## Dars1 Aspartate--tRNA ligase, cytoplasmic, Rattus norvegicus

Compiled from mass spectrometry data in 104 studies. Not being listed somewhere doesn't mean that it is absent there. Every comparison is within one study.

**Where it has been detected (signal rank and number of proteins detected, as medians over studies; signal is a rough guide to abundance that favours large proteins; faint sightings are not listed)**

heart primordium  no. 150 of 7200 (1 study)
primitive heart tube  no. 230 of 7100 (1 study)
INS-1E cells  no. 320 of 6300 (2 studies, 100 to 540)
RCS cells  no. 270 of 3400 (1 study)
oligodendrocyte precursor cells  no. 280 of 3400 (1 study)
INS-1 832/13 cells  no. 280 of 3200 (1 study)
PC12 cells  no. 310 of 3600 (3 studies, 110 to 450)
NR8383 macrophages  no. 200 of 1300 (1 study)
trigeminal ganglion  no. 400 of 4800 (1 study)
NR8383 cells  no. 360 of 3700 (2 studies, 160 to 550)
astrocytes  no. 370 of 3700 (1 study)
cardiomyocyte-neuron co-culture  no. 330 of 2500 (1 study)
thymus  no. 440 of 3800 (1 study)
INS-1 cells  no. 500 of 5000 (1 study)
left atrium  no. 570 of 5600 (1 study)
right atrium  no. 590 of 5700 (1 study)
left ventricle  no. 590 of 5400 (1 study)
cultured neuronal cells  no. 640 of 6300 (1 study)
prostate  no. 510 of 3900 (1 study)
cortical neurons  no. 600 of 4700 (1 study)
lateral septum  no. 590 of 3800 (1 study)
cardiac fibroblasts  no. 520 of 2800 (1 study)
submandibular gland  no. 680 of 4700 (1 study)
C6 cells  no. 330 of 1100 (2 studies, 140 to 520)
right ventricle  no. 590 of 3200 (2 studies, 530 to 640)
cardiomyocytes  no. 630 of 3500 (4 studies, 480 to 1400)
ovary  no. 530 of 2400 (1 study)
lung  no. 790 of 5100 (3 studies, 680 to 870)
testis  no. 660 of 3000 (4 studies, 460 to 750)
neurointermediate lobe of pituitary  no. 1000 of 7000 (1 study)
bone marrow mesenchymal stromal cells  no. 1100 of 7300 (1 study)
biotube graft  no. 500 of 1600 (1 study)
periodontal ligament  no. 310 of 600 (1 study)
frontal cortex  no. 970 of 5800 (2 studies, 810 to 1100)
heart ventricle  no. 590 of 2100 (1 study)
medial amygdala  no. 860 of 4500 (1 study)
skeletal muscle  no. 680 of 2600 (2 studies, 590 to 760)
glomerulus  no. 1000 of 6200 (1 study)
kidney  no. 850 of 4000 (6 studies, 700 to 980)
spleen  no. 690 of 2600 (1 study)
liver  no. 780 of 3300 (13 studies, middle half 680 to 810)
heart left ventricle  no. 800 of 3300 (4 studies, 400 to 1200)
medial prefrontal cortex  no. 950 of 4500 (1 study)
spinal cord  no. 1100 of 5500 (4 studies, 920 to 1400)
kidney tubules  no. 1100 of 5900 (1 study)
hippocampus  no. 1000 of 4400 (9 studies, middle half 950 to 1300)
heart  no. 980 of 4100 (10 studies, middle half 620 to 1100)
skin  no. 450 of 780 (1 study)
nucleus accumbens  no. 1300 of 5900 (2 studies, 620 to 1900)
brain  no. 950 of 3200 (9 studies, middle half 630 to 1100)
ependymal cells  no. 560 of 1100 (1 study)
liver microtissues  no. 500 of 880 (1 study)
blood  no. 620 of 1400 (1 study)
colon  no. 740 of 1800 (1 study)
bronchoalveolar lavage fluid  no. 600 of 1100 (1 study)
cochlea  no. 850 of 2000 (1 study)
neocortex  no. 1100 of 3300 (1 study)
atrial cardiomyocytes  no. 1300 of 4400 (1 study)
muscle  no. 820 of 1400 (1 study)
primary hepatocytes  no. 1000 of 2200 (1 study)
cerebral cortex  no. 1500 of 3900 (1 study)
cerebellum molecular layer  no. 1800 of 5100 (1 study)
cerebellar white matter  no. 2100 of 4900 (1 study)

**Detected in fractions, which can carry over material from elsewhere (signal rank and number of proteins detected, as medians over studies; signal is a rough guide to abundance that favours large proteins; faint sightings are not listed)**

INS-1E cells, cytoplasm  no. 180 of 6800 (1 study)
PC12 cells, culture medium  no. 240 of 1600 (2 studies, 210 to 260)
cultured neurons, membranes  no. 400 of 2300 (1 study)
frontal cortex, synaptosomes  no. 1000 of 6700 (1 study)
cultured neuronal cells, culture medium  no. 790 of 2900 (1 study)
liver, microsomes  no. 1100 of 5400 (1 study)
INS-1E cells, membranes  no. 1600 of 9300 (1 study)

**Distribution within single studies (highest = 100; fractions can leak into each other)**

fractions of INS-1E cells: cytoplasm 100, whole 25, membranes 7, nucleus 2

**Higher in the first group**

angiotumoroid (tumor cells plus microvascular fragments) vs microvascular fragment spheroid, in angiotumoroids of primary rat breast tumor cells co-cultured with adipose-derived microvascular fragments in low-attachment culture vs spheroids of rat adipose-derived microvascular fragments grown in low-attachment culture: 1.6x (n=4)

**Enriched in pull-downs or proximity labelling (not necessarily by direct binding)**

AKAP2 immunoprecipitation vs control IgG, in anti-AKAP2 immunoprecipitations from primary rat cardiac fibroblasts: quantified only in AKAP2 IP (n=3)
biotinylated (+H2O2) vs non-activated (-H2O2) Cavβ2b-APEX2 pull-down, in streptavidin pull-downs from adult rat cardiomyocytes expressing Cavβ2b-V5-APEX2, treated with biotin-phenol: quantified only in with H2O2 (n=3)
Flag-TSC22D1 pull-down vs Flag vector control, both at 2 mM glucose, in anti-FLAG pull-downs from rat INS-1E cells transfected with Flag-TSC22D1 or empty Flag vector vs anti-FLAG pull-downs from rat INS-1E cells transfected with empty Flag vector: 3.8x (n=3)

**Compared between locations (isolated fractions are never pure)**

C6 glioma cells vs astrocytes, in Rattus norvegicus: 1.5x higher (n=11)
defect callus with scaffold vs contralateral bone, diabetic rats, 21 days, in femoral bone tissue of rats: 1.4x lower (n=4)
cytoplasm vs total lysate, in Rattus norvegicus INS-1E cells: 3x higher (n=3)
membrane fraction vs total lysate, in Rattus norvegicus INS-1E cells: 4.5x lower (n=3)
nucleus vs total lysate, in Rattus norvegicus INS-1E cells: 12x lower (n=3)
skeletal muscle vs heart, in Rattus norvegicus: 2.7x higher (n=8, technical repeats)